## Chlorocebus sabaeus RB1 – RB transcriptional corepressor 1

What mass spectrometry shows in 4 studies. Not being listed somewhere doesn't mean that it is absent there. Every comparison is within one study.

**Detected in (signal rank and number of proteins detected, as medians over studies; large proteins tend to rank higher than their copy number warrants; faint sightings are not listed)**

COS-7 cells — #1500 of 7900 (1 study)
Vero E6 cells — #2100 of 5100 (2 studies, 1500 to 2800)
Vero E6 cells (Chlorocebus sabaeus with Severe acute respiratory syndrome coronavirus 2) — #3000 of 4400 (3 studies, 1500 to 3600)

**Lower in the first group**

Vero E6 African green monkey kidney cells; SARS-CoV-2 infection (24 h) vs mock: 1.4-fold (n=3)